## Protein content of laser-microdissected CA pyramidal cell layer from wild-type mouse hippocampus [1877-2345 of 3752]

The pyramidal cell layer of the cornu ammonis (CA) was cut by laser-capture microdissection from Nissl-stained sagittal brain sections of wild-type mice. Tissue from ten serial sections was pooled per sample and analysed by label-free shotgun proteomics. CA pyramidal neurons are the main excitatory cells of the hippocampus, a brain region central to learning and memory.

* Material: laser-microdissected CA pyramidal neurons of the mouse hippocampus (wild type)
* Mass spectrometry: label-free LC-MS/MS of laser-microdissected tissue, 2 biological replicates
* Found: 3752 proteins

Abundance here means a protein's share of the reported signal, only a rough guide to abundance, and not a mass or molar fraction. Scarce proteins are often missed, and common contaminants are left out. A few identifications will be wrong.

| gene | protein id | abundance (ppm) | found in |
| --- | --- | --- | --- |
| Coq6 | Q8R1S0 | 73 | 2/2 |
| Baz1b | Q9Z277 | 73 | 2/2 |
| Mthfd1 | Q922D8 | 73 | 2/2 |
| Acaa1a/Acaa1b | Q921H8 | 73 | 2/2 |
| Pfdn5 | Q9WU28 | 73 | 2/2 |
| Aplp1 | Q03157 | 73 | 2/2 |
| Ipo9 | Q91YE6 | 73 | 2/2 |
| Frrs1l | B1AXV0 | 73 | 2/2 |
| Prepl | Q8C167 | 72 | 2/2 |
| Klc2 | O88448 | 72 | 2/2 |
| Smarcd1 | Q61466 | 72 | 2/2 |
| Slc39a12 | Q5FWH7 | 72 | 2/2 |
| Son | Q9QX47 | 72 | 2/2 |
| Nadk2 | Q8C5H8 | 72 | 2/2 |
| Raly | Q64012 | 71 | 2/2 |
| Sphkap | Q6NSW3 | 71 | 2/2 |
| Sumo1 | P63166 | 71 | 2/2 |
| Dnaja3 | Q99M87 | 71 | 2/2 |
| Ezr | P26040 | 71 | 2/2 |
| Rnh1 | Q91VI7 | 71 | 2/2 |
| Nos1 | Q9Z0J4 | 71 | 2/2 |
| Tiprl | Q8BH58 | 71 | 2/2 |
| Map6d1 | Q14BB9 | 71 | 2/2 |
| Rhob | P62746 | 71 | 2/2 |
| Ints3 | Q7TPD0 | 71 | 2/2 |
| Erlec1 | Q8VEH8 | 71 | 2/2 |
| Bles03 | Q8VD62 | 71 | 2/2 |
| Stxbp5l | Q5DQR4 | 71 | 2/2 |
| Rdh14 | Q9ERI6 | 71 | 2/2 |
| Trnt1 | Q8K1J6 | 71 | 2/2 |
| Rnf14 | Q9JI90 | 71 | 2/2 |
| Ist1 | Q9CX00 | 70 | 2/2 |
| Wdr77 | Q99J09 | 70 | 2/2 |
| Nudt2 | P56380 | 70 | 2/2 |
| Grcc10 | O35127 | 70 | 2/2 |
| Lsm12 | Q9D0R8 | 70 | 2/2 |
| Dctn3 | Q9Z0Y1 | 70 | 2/2 |
| Kifbp | Q6ZPU9 | 70 | 2/2 |
| Micu3 | Q9CTY5 | 70 | 2/2 |
| Stx16 | Q8BVI5 | 70 | 2/2 |
| Aifm1 | Q9Z0X1 | 70 | 2/2 |
| Mpi | Q924M7 | 70 | 2/2 |
| Gclc | P97494 | 70 | 2/2 |
| Aqp4 | P55088 | 70 | 2/2 |
| Gabrb2 | P63137 | 70 | 2/2 |
| Nemf | Q8CCP0 | 70 | 1/2 |
| Ptprs | B0V2N1 | 70 | 2/2 |
| Tpp1 | O89023 | 70 | 2/2 |
| Timm9 | Q9WV98 | 70 | 2/2 |
| Papss1 | Q60967 | 70 | 2/2 |
| Ftl1 | P29391 | 70 | 2/2 |
| Sbds | P70122 | 70 | 2/2 |
| Prrc2c | Q3TLH4 | 69 | 2/2 |
| Ube2e2 | Q91W82 | 69 | 2/2 |
| Mtfr1l | Q9CWE0 | 69 | 2/2 |
| Rpl36 | P47964 | 69 | 1/2 |
| Stoml2 | Q99JB2 | 69 | 2/2 |
| Ctnnd2 | O35927 | 69 | 2/2 |
| Map7d1 | A2AJI0 | 69 | 2/2 |
| Gatd1 | Q8BFQ8 | 69 | 2/2 |
| Usp8 | Q80U87 | 69 | 2/2 |
| Ddt | O35215 | 69 | 2/2 |
| Ralyl | Q8BTF8 | 69 | 2/2 |
| Slc25a25 | A2ASZ8 | 69 | 2/2 |
| Asap1 | Q9QWY8 | 69 | 2/2 |
| Uchl5 | Q9WUP7 | 69 | 2/2 |
| Cttnbp2 | B9EJA2 | 69 | 2/2 |
| Lman2l | P59481 | 69 | 2/2 |
| Aco1 | P28271 | 69 | 2/2 |
| Blvra | Q9CY64 | 69 | 2/2 |
| Fkbp4 | P30416 | 69 | 2/2 |
| Mpst | Q99J99 | 68 | 2/2 |
| Trio | Q0KL02 | 68 | 2/2 |
| Nfu1 | Q9QZ23 | 68 | 2/2 |
| Macrod1 | Q922B1 | 68 | 2/2 |
| Fam120c | Q8C3F2 | 68 | 2/2 |
| Timm44 | O35857 | 68 | 2/2 |
| Cyth2 | P63034 | 68 | 2/2 |
| Src | P05480 | 68 | 2/2 |
| Ppp1r11 | Q8K1L5 | 68 | 2/2 |
| Pmm1 | O35621 | 67 | 2/2 |
| Scn2b | Q56A07 | 67 | 2/2 |
| Eif5b | Q05D44 | 67 | 2/2 |
| Ero1a | Q8R180 | 67 | 2/2 |
| Snx27 | Q3UHD6 | 67 | 2/2 |
| Fbl | P35550 | 67 | 2/2 |
| Tnfaip8l3 | Q3TBL6 | 67 | 2/2 |
| Nisch | Q80TM9 | 67 | 2/2 |
| Strn | O55106 | 67 | 2/2 |
| Tpd52 | Q62393 | 67 | 2/2 |
| Trap1 | Q9CQN1 | 67 | 2/2 |
| Wdr13 | Q91V09 | 67 | 2/2 |
| Fgf12/Fgf14 | P61329 | 67 | 2/2 |
| Tmem109 | Q3UBX0 | 67 | 2/2 |
| Fto | Q8BGW1 | 67 | 2/2 |
| Sort1 | Q6PHU5 | 67 | 2/2 |
| Chl1 | P70232 | 67 | 2/2 |
| Stk39 | Q9Z1W9 | 67 | 2/2 |
| Ube3a | O08759 | 67 | 2/2 |
| Smarcb1 | Q9Z0H3 | 67 | 2/2 |
| Adprs | Q8CG72 | 66 | 2/2 |
| Nlgn2 | Q69ZK9 | 66 | 2/2 |
| Exoc1 | Q8R3S6 | 66 | 2/2 |
| Chp1 | P61022 | 66 | 2/2 |
| Tsnax | Q9QZE7 | 66 | 2/2 |
| Rab39b | Q8BHC1 | 66 | 2/2 |
| Stt3b | Q3TDQ1 | 66 | 2/2 |
| Abcf2 | Q99LE6 | 66 | 2/2 |
| Prkra | Q9WTX2 | 66 | 2/2 |
| Mt-Cyb | P00158 | 66 | 2/2 |
| Hexim1 | Q8R409 | 66 | 2/2 |
| Kpna4 | O35343 | 66 | 2/2 |
| Tm9sf4 | Q8BH24 | 66 | 2/2 |
| Arhgef9 | Q3UTH8 | 66 | 2/2 |
| Cacna2d3 | Q9Z1L5 | 66 | 2/2 |
| Tfam | P40630 | 66 | 2/2 |
| Hcfc1 | Q61191 | 66 | 2/2 |
| Arhgef7 | Q9ES28 | 65 | 2/2 |
| Kif5b | Q61768 | 65 | 2/2 |
| Atp1b3 | P97370 | 65 | 2/2 |
| Cnot3 | Q8K0V4 | 65 | 2/2 |
| Acyp2 | P56375 | 65 | 2/2 |
| Plcxd3 | Q8BLJ3 | 65 | 2/2 |
| Srgap2 | Q91Z67 | 65 | 2/2 |
| Cep170 | Q6A065 | 65 | 2/2 |
| Lingo1 | Q9D1T0 | 65 | 2/2 |
| Snx4 | Q91YJ2 | 65 | 2/2 |
| Oplah | Q8K010 | 65 | 2/2 |
| Dlg1 | Q811D0 | 65 | 2/2 |
| Cacnb4 | Q8R0S4 | 65 | 2/2 |
| Slk | O54988 | 65 | 2/2 |
| Fkbp5 | Q64378 | 65 | 2/2 |
| Snx2 | Q9CWK8 | 65 | 2/2 |
| Stx6 | Q9JKK1 | 65 | 2/2 |
| Snw1 | Q9CSN1 | 65 | 2/2 |
| Prune1 | Q8BIW1 | 65 | 2/2 |
| Hapln4 | Q80WM4 | 65 | 2/2 |
| Pikfyve | Q9Z1T6 | 65 | 1/2 |
| Phactr1 | Q2M3X8 | 64 | 2/2 |
| Tbl2 | Q9R099 | 64 | 2/2 |
| Mrps23 | Q8VE22 | 64 | 2/2 |
| Prrt1 | O35449 | 64 | 2/2 |
| Tnpo3 | Q6P2B1 | 64 | 2/2 |
| Lyrm4 | Q8K215 | 64 | 2/2 |
| Vps53 | Q8CCB4 | 64 | 2/2 |
| Lzts3 | A2AHG0 | 64 | 1/2 |
| Cep170b | Q80U49 | 64 | 2/2 |
| Rab4b | Q91ZR1 | 64 | 2/2 |
| Scfd1 | Q8BRF7 | 64 | 2/2 |
| Decr1 | Q9CQ62 | 64 | 2/2 |
| Gucy1b1 | O54865 | 64 | 2/2 |
| Ablim1 | Q8K4G5 | 64 | 2/2 |
| Adsl | P54822 | 64 | 2/2 |
| Larp1 | Q6ZQ58 | 63 | 2/2 |
| Pkia | P63248 | 63 | 2/2 |
| Selenom | Q8VHC3 | 63 | 2/2 |
| Madd | Q80U28 | 63 | 2/2 |
| Washc1 | Q8VDD8 | 63 | 2/2 |
| Ptges2 | Q8BWM0 | 63 | 2/2 |
| Gabbr1 | Q9WV18 | 63 | 2/2 |
| Aldh9a1 | Q9JLJ2 | 63 | 2/2 |
| Sh3glb1 | Q9JK48 | 63 | 2/2 |
| Pdcd10 | Q8VE70 | 63 | 2/2 |
| Capn2 | O08529 | 63 | 2/2 |
| Mtx1 | P47802 | 63 | 2/2 |
| Itfg1 | Q99KW9 | 63 | 2/2 |
| Hsd17b4 | P51660 | 63 | 2/2 |
| Dhx30 | Q99PU8 | 63 | 2/2 |
| Scn1b | P97952 | 62 | 2/2 |
| Arhgef12 | Q8R4H2 | 62 | 2/2 |
| Dusp18 | Q8VE01 | 62 | 1/2 |
| Tecpr1 | Q80VP0 | 62 | 2/2 |
| Ephx1 | Q9D379 | 62 | 2/2 |
| Shroom2 | A2ALU4 | 62 | 2/2 |
| Usp11 | Q99K46 | 62 | 2/2 |
| Rab3b | Q9CZT8 | 62 | 2/2 |
| Slc30a9 | Q5IRJ6 | 62 | 2/2 |
| Drg2 | Q9QXB9 | 62 | 2/2 |
| Lypla1 | P97823 | 62 | 2/2 |
| Shisa6 | Q3UH99 | 62 | 2/2 |
| Mboat7 | Q8CHK3 | 62 | 2/2 |
| Ndufaf4 | Q9D1H6 | 62 | 2/2 |
| Fxr2 | Q9WVR4 | 62 | 2/2 |
| Nudcd3 | Q8R1N4 | 61 | 2/2 |
| Aldh1a1 | P24549 | 61 | 2/2 |
| Psme2 | P97372 | 61 | 2/2 |
| Cyb5r1 | Q9DB73 | 61 | 2/2 |
| Gfus | P23591 | 61 | 2/2 |
| Sgtb | Q8VD33 | 61 | 2/2 |
| Rer1 | Q9CQU3 | 61 | 2/2 |
| Plppr4 | Q7TME0 | 61 | 2/2 |
| Acsl3 | Q9CZW4 | 61 | 2/2 |
| Mtnd1 | P03888 | 61 | 2/2 |
| Acadvl | P50544 | 61 | 2/2 |
| U2surp | Q6NV83 | 61 | 2/2 |
| Bag4 | Q8CI61 | 61 | 2/2 |
| Srsf6 | Q3TWW8 | 61 | 2/2 |
| Shank2 | Q80Z38 | 61 | 2/2 |
| Pnp | P23492 | 61 | 2/2 |
| Pigs | Q6PD26 | 61 | 2/2 |
| Ndufv3 | Q8BK30 | 61 | 2/2 |
| Stk24 | Q99KH8 | 61 | 2/2 |
| Ncam2 | O35136 | 61 | 2/2 |
| Slmap | Q3URD3 | 61 | 2/2 |
| Atl2 | Q6PA06 | 61 | 2/2 |
| Tsg101 | Q61187 | 61 | 2/2 |
| Manf | Q9CXI5 | 61 | 2/2 |
| Cherp | Q8CGZ0 | 61 | 2/2 |
| Trappc4 | Q9ES56 | 60 | 2/2 |
| Preb | Q9WUQ2 | 60 | 2/2 |
| Sf3a2 | Q62203 | 60 | 1/2 |
| Sez6l2 | Q4V9Z5 | 60 | 2/2 |
| Vps50 | Q8CI71 | 60 | 2/2 |
| Cdo1 | P60334 | 60 | 1/2 |
| Enpp5 | Q9EQG7 | 60 | 2/2 |
| Crkl | P47941 | 60 | 2/2 |
| Hip1r | Q9JKY5 | 60 | 2/2 |
| Rabggta | Q9JHK4 | 60 | 2/2 |
| Ubl4a | P21126 | 60 | 2/2 |
| Cdv3 | Q4VAA2 | 60 | 2/2 |
| Ndrg1 | Q62433 | 60 | 2/2 |
| Snph | Q80U23 | 60 | 2/2 |
| Stmn3 | O70166 | 60 | 2/2 |
| Sh3gl3 | Q62421 | 60 | 2/2 |
| Cnot9 | Q9JKY0 | 60 | 2/2 |
| Sltm | Q8CH25 | 60 | 2/2 |
| Cpd | O89001 | 60 | 2/2 |
| Eml2 | Q7TNG5 | 59 | 2/2 |
| Adgrb1 | Q3UHD1 | 59 | 2/2 |
| Serpina1d | Q00897 | 59 | 2/2 |
| Atic | Q9CWJ9 | 59 | 2/2 |
| Timm29 | Q8BGX2 | 59 | 2/2 |
| Exoc2 | Q9D4H1 | 59 | 2/2 |
| Sorl1 | O88307 | 59 | 2/2 |
| Acad8 | Q9D7B6 | 59 | 2/2 |
| Irgq | Q8VIM9 | 59 | 2/2 |
| Lrrc7 | Q80TE7 | 59 | 2/2 |
| Seh1l | Q8R2U0 | 59 | 2/2 |
| Adcy9 | P51830 | 59 | 2/2 |
| Strn3 | Q9ERG2 | 59 | 2/2 |
| Fahd2a | Q3TC72 | 59 | 2/2 |
| Nup155 | Q99P88 | 59 | 2/2 |
| Mrrf | Q9D6S7 | 59 | 2/2 |
| Capns1 | O88456 | 59 | 2/2 |
| L1cam | P11627 | 59 | 2/2 |
| Tbc1d24 | Q3UUG6 | 59 | 2/2 |
| Mbd3 | Q9Z2D8 | 59 | 2/2 |
| Hmgn5 | Q9JL35 | 58 | 2/2 |
| Clic4 | Q9QYB1 | 58 | 2/2 |
| Selenof | Q9ERR7 | 58 | 2/2 |
| Dpp3 | Q99KK7 | 58 | 2/2 |
| Surf4 | Q64310 | 58 | 2/2 |
| Cspg5 | Q71M36 | 58 | 2/2 |
| Rcc2 | Q8BK67 | 58 | 2/2 |
| Synrg | Q5SV85 | 58 | 2/2 |
| Arhgap44 | Q5SSM3 | 58 | 2/2 |
| Gnb5 | P62881 | 58 | 2/2 |
| Ube2v1 | Q9CZY3 | 58 | 2/2 |
| Luzp1 | Q8R4U7 | 58 | 2/2 |
| Atrx | Q61687 | 58 | 2/2 |
| Gcc2 | Q8CHG3 | 58 | 2/2 |
| Mras | O08989 | 58 | 2/2 |
| Ap1s1 | P61967 | 58 | 2/2 |
| Acbd3 | Q8BMP6 | 58 | 2/2 |
| Nif3l1 | Q9EQ80 | 58 | 2/2 |
| Nup58 | Q8R332 | 58 | 2/2 |
| Stau2 | Q8CJ67 | 58 | 2/2 |
| Brsk2 | Q69Z98 | 58 | 2/2 |
| Nfs1 | Q9Z1J3 | 57 | 2/2 |
| Farp1 | F8VPU2 | 57 | 2/2 |
| Gsk3a | Q2NL51 | 57 | 2/2 |
| Nmt2 | O70311 | 57 | 2/2 |
| Cyp46a1 | Q9WVK8 | 57 | 2/2 |
| Coasy | Q9DBL7 | 57 | 2/2 |
| Aldh1b1 | Q9CZS1 | 57 | 2/2 |
| Slc25a1 | Q8JZU2 | 57 | 2/2 |
| Mycbp | Q9EQS3 | 57 | 2/2 |
| Cdh10 | P70408 | 57 | 2/2 |
| Cpeb3 | Q7TN99 | 57 | 2/2 |
| Acsl4 | Q9QUJ7 | 57 | 2/2 |
| Pcyt2 | Q922E4 | 57 | 2/2 |
| Tpm4 | Q6IRU2 | 57 | 2/2 |
| Rims1 | Q99NE5 | 57 | 2/2 |
| Akt3 | Q9WUA6 | 57 | 2/2 |
| Mccc1 | Q99MR8 | 57 | 2/2 |
| Blvrb | Q923D2 | 57 | 2/2 |
| Lamc1 | P02468 | 56 | 2/2 |
| Ociad1 | Q9CRD0 | 56 | 2/2 |
| Btf3 | Q64152 | 56 | 2/2 |
| Smchd1 | Q6P5D8 | 56 | 2/2 |
| Prmt5 | Q8CIG8 | 56 | 2/2 |
| Chtop | Q9CY57 | 56 | 2/2 |
| Ctbp2 | P56546 | 56 | 2/2 |
| Ranbp3 | Q9CT10 | 56 | 2/2 |
| Rheb | Q921J2 | 56 | 2/2 |
| Inf2 | Q0GNC1 | 56 | 2/2 |
| Ca4 | Q64444 | 56 | 2/2 |
| Cdc42se2 | Q8BGH7 | 56 | 1/2 |
| Prkdc | P97313 | 56 | 1/2 |
| Denr | Q9CQJ6 | 56 | 2/2 |
| Gde1 | Q9JL56 | 56 | 2/2 |
| Ly6h | Q9WUC3 | 56 | 2/2 |
| Rab3gap2 | Q8BMG7 | 56 | 2/2 |
| Rapgef4 | Q9EQZ6 | 56 | 2/2 |
| Gnl1 | P36916 | 56 | 2/2 |
| Usp46/Usp12 | P62069 | 56 | 2/2 |
| Braf | P28028 | 56 | 2/2 |
| Sez6l | Q6P1D5 | 56 | 2/2 |
| Gosr2 | O35166 | 55 | 2/2 |
| Grin2a | P35436 | 55 | 2/2 |
| Prxl2b | Q9DB60 | 55 | 2/2 |
| Mrps22 | Q9CXW2 | 55 | 2/2 |
| Pi4ka | E9Q3L2 | 55 | 2/2 |
| Ppp1r1a | Q9ERT9 | 55 | 2/2 |
| Msrb2 | Q78J03 | 55 | 2/2 |
| Hgs | Q99LI8 | 55 | 2/2 |
| Dync1i2 | O88487 | 55 | 2/2 |
| Nol3 | Q9D1X0 | 55 | 2/2 |
| Prpf40a | Q9R1C7 | 55 | 2/2 |
| Osbp | Q3B7Z2 | 55 | 2/2 |
| Plrg1 | Q922V4 | 55 | 2/2 |
| Sacs | Q9JLC8 | 55 | 2/2 |
| Drg1 | P32233 | 55 | 2/2 |
| Usp10 | P52479 | 55 | 2/2 |
| Hepacam | Q640R3 | 55 | 2/2 |
| Banf1 | O54962 | 55 | 2/2 |
| Txn2 | P97493 | 55 | 2/2 |
| Mtrex | Q9CZU3 | 55 | 2/2 |
| Fbll1 | Q80WS3 | 55 | 2/2 |
| Hmgcl | P38060 | 55 | 2/2 |
| Nrbp1 | Q99J45 | 55 | 2/2 |
| Trappc2 | Q9CQP2 | 55 | 2/2 |
| Fbxo21 | Q8VDH1 | 55 | 2/2 |
| Bcl2l13 | P59017 | 55 | 2/2 |
| Mmut | P16332 | 54 | 2/2 |
| Abcd3 | P55096 | 54 | 2/2 |
| Gabrg2 | P22723 | 54 | 2/2 |
| Isyna1 | Q9JHU9 | 54 | 2/2 |
| Akap9 | Q70FJ1 | 54 | 2/2 |
| Srprb | P47758 | 54 | 2/2 |
| Rundc3a | O08576 | 54 | 2/2 |
| Matk | P41242 | 54 | 1/2 |
| Emc7 | Q9EP72 | 54 | 2/2 |
| Itm2b | O89051 | 54 | 2/2 |
| Ppp1r12a | Q9DBR7 | 54 | 2/2 |
| Kif3b | Q61771 | 54 | 2/2 |
| Acss2 | Q9QXG4 | 54 | 2/2 |
| Arfgap2 | Q99K28 | 54 | 2/2 |
| Get4 | Q9D1H7 | 54 | 1/2 |
| Vps26a | P40336 | 54 | 2/2 |
| Atad1 | Q9D5T0 | 54 | 2/2 |
| Zbtb18 | Q9WUK6 | 54 | 2/2 |
| Coq7 | P97478 | 54 | 2/2 |
| Camsap3 | Q80VC9 | 54 | 2/2 |
| Lamtor3 | O88653 | 53 | 1/2 |
| Pdpk1 | Q9Z2A0 | 53 | 2/2 |
| Ptgr2 | Q8VDQ1 | 53 | 2/2 |
| Luc7l | Q9CYI4 | 53 | 2/2 |
| Cygb | Q9CX80 | 53 | 2/2 |
| Mtor | Q9JLN9 | 53 | 2/2 |
| Bola2 | Q8BGS2 | 53 | 2/2 |
| Gabra1 | P62812 | 53 | 2/2 |
| Nipsnap3b | Q9CQE1 | 53 | 2/2 |
| Tmem35a | Q9D328 | 53 | 1/2 |
| Ptpre | P49446 | 53 | 2/2 |
| Chrm1 | P12657 | 53 | 2/2 |
| Ago2 | Q8CJG0 | 53 | 2/2 |
| Smarca4 | Q3TKT4 | 53 | 2/2 |
| Clpp | O88696 | 53 | 2/2 |
| Ptpn23 | Q6PB44 | 52 | 2/2 |
| Hsd17b11 | Q9EQ06 | 52 | 2/2 |
| Tusc3 | Q8BTV1 | 52 | 2/2 |
| Dctn4 | Q8CBY8 | 52 | 2/2 |
| Sart1 | Q9Z315 | 52 | 2/2 |
| Capn1 | O35350 | 52 | 2/2 |
| Tfip11 | Q9ERA6 | 52 | 2/2 |
| Cpne1 | Q8C166 | 52 | 2/2 |
| Armc1 | Q9D7A8 | 52 | 2/2 |
| Ctnna1 | P26231 | 52 | 2/2 |
| Ampd2 | Q9DBT5 | 52 | 2/2 |
| Jagn1 | Q5XKN4 | 52 | 2/2 |
| Unc13a | Q4KUS2 | 52 | 2/2 |
| Clstn1 | Q9EPL2 | 52 | 2/2 |
| Traf3 | Q60803 | 52 | 2/2 |
| Pds5b | Q4VA53 | 52 | 2/2 |
| Umps | P13439 | 52 | 2/2 |
| Zranb2 | Q9R020 | 52 | 2/2 |
| Cntnap2 | Q9CPW0 | 52 | 2/2 |
| Slc25a23 | Q6GQS1 | 52 | 2/2 |
| Acaca | Q5SWU9 | 52 | 2/2 |
| Naa50 | Q6PGB6 | 52 | 2/2 |
| Mfap1b/Mfap1a | C0HKD9 | 52 | 2/2 |
| Rps29 | P62274 | 51 | 1/2 |
| Abcb8 | Q9CXJ4 | 51 | 2/2 |
| Rab31 | Q921E2 | 51 | 2/2 |
| Ech1 | O35459 | 51 | 2/2 |
| Pick1 | Q62083 | 51 | 2/2 |
| Top1 | Q04750 | 51 | 2/2 |
| Pts | Q9R1Z7 | 51 | 2/2 |
| Rab8a | P55258 | 51 | 2/2 |
| Wbp11 | Q923D5 | 51 | 2/2 |
| Naga | Q9QWR8 | 51 | 2/2 |
| Commd9 | Q8K2Q0 | 51 | 2/2 |
| Vcpip1 | Q8CDG3 | 51 | 2/2 |
| Arl1 | P61211 | 51 | 2/2 |
| Ccny | Q8BGU5 | 51 | 2/2 |
| Cnot1 | Q6ZQ08 | 51 | 2/2 |
| Tnks1bp1 | P58871 | 51 | 2/2 |
| Gna13 | P27601 | 51 | 2/2 |
| Mdp1 | Q9D967 | 50 | 2/2 |
| Aldh18a1 | Q9Z110 | 50 | 2/2 |
| Rraga/Rragb | Q80X95 | 50 | 2/2 |
| S100a1 | P56565 | 50 | 2/2 |
| Ctnnbl1 | Q9CWL8 | 50 | 2/2 |
| Kcnc1 | P15388 | 50 | 2/2 |
| Dcun1d1 | Q9QZ73 | 50 | 2/2 |
| Tsfm | Q9CZR8 | 50 | 2/2 |
| Asns | Q61024 | 50 | 2/2 |
| Nlrx1 | Q3TL44 | 50 | 1/2 |
| Tcf4 | Q60722 | 50 | 2/2 |
| Acsf2 | Q8VCW8 | 50 | 2/2 |
| Map9 | Q3TRR0 | 50 | 2/2 |
| Nagk | Q9QZ08 | 50 | 2/2 |
| Dlgap4 | B1AZP2 | 50 | 2/2 |
| Lin7a | Q8JZS0 | 50 | 2/2 |
| Isca1 | Q9D924 | 50 | 2/2 |
| Bltp3b | A2RSJ4 | 50 | 2/2 |
| Arsa | P50428 | 50 | 2/2 |
| Hspg2 | Q05793 | 50 | 2/2 |
| Snrnp40 | Q6PE01 | 50 | 2/2 |
| Plaa | P27612 | 50 | 2/2 |
| Pepd | Q11136 | 50 | 2/2 |
| Gstz1 | Q9WVL0 | 50 | 2/2 |
| Pitpnb | P53811 | 50 | 2/2 |
| Mcee | Q9D1I5 | 50 | 2/2 |
| Suclg2 | Q9Z2I8 | 50 | 2/2 |
| Srp9 | P49962 | 50 | 2/2 |
| Arf6 | P62331 | 50 | 2/2 |
| Akr1b7 | P21300 | 50 | 2/2 |
| Lamp2 | P17047 | 49 | 2/2 |
| Ptprd | Q64487 | 49 | 2/2 |
| Gria3 | Q9Z2W9 | 49 | 2/2 |
| Tppp3 | Q9CRB6 | 49 | 2/2 |
| Golga3 | P55937 | 49 | 2/2 |
| Mobp | Q9D2P8 | 49 | 1/2 |
| Ids | Q08890 | 49 | 1/2 |
| Naaa | Q9D7V9 | 49 | 2/2 |
| Dhcr7 | O88455 | 49 | 2/2 |
| Rab3gap1 | Q80UJ7 | 49 | 2/2 |
| Cwc15 | Q9JHS9 | 49 | 2/2 |
| Ddx3y | Q62095 | 49 | 2/2 |
| Xpo7 | Q9EPK7 | 49 | 2/2 |
| Mon2 | Q80TL7 | 49 | 2/2 |
| Ablim2 | Q8BL65 | 49 | 2/2 |
| Arl8a | Q8VEH3 | 49 | 2/2 |
| Clptm1 | Q8VBZ3 | 49 | 2/2 |
| Tanc2 | A2A690 | 49 | 2/2 |
| Coq3 | Q8BMS4 | 49 | 2/2 |
| Kcnma1 | Q08460 | 48 | 2/2 |
| Czib | Q8BHG2 | 48 | 2/2 |
| Zdhhc17 | Q80TN5 | 48 | 2/2 |
| Capn5 | O08688 | 48 | 2/2 |
| Slc22a17 | Q9D9E0 | 48 | 2/2 |
| Ubr4 | A2AN08 | 48 | 2/2 |
| Lztfl1 | Q9JHQ5 | 48 | 2/2 |
| Mpp1 | P70290 | 48 | 2/2 |
| Clasp1 | Q80TV8 | 48 | 2/2 |
| Nhp2 | Q9CRB2 | 48 | 2/2 |
| Pgam5 | Q8BX10 | 48 | 2/2 |